## TMOD3 (Tropomodulin 3) in Bos taurus

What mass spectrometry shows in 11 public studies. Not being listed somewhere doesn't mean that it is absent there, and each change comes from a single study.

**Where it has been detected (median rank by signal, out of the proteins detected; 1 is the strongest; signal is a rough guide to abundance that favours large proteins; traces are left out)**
- granulosa cells | rank 310 of 4100 (1 study)
- corpus luteum | rank 530 of 1700 (1 study)
- rumen epithelium | rank 740 of 3000 (1 study)
- kidney | rank 1100 of 5200 (1 study)
- myoblasts | rank 1500 of 4800 (1 study)
- arcuate nucleus | rank 1600 of 4300 (1 study)
- blastocyst | rank 1100 of 2200 (2 studies, 930 to 1300)
- MDBK cells | rank 1400 of 3100 (1 study)
- MDBK cells (Bos taurus with Caprine alphaherpesvirus 1) | rank 1400 of 3100 (1 study)
- cumulus cells | rank 1400 of 2100 (1 study)

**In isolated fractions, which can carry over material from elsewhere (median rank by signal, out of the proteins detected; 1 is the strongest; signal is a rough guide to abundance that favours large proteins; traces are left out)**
- ovarian cortex, decellularized extracellular matrix | rank 250 of 1900 (1 study)
- oviduct, decellularized extracellular matrix | rank 470 of 2500 (1 study)
- endometrium, decellularized extracellular matrix | rank 450 of 1900 (1 study)
- ovarian medulla, decellularized extracellular matrix | rank 580 of 2200 (1 study)

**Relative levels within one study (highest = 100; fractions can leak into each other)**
- ovarian cortex decellularized extracellular matrix 100, oviduct decellularized extracellular matrix 53, endometrium decellularized extracellular matrix 50, ovarian medulla decellularized extracellular matrix 43

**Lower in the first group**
- corpus luteum of German Fleckvieh dairy cows; pregnancy month >7 vs month 1-2: 1.8-fold (n=8)

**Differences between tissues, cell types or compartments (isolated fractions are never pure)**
- Bos taurus decellularized extracellular matrix; ovarian cortex vs ovarian medulla: 2.3-fold higher (n=10)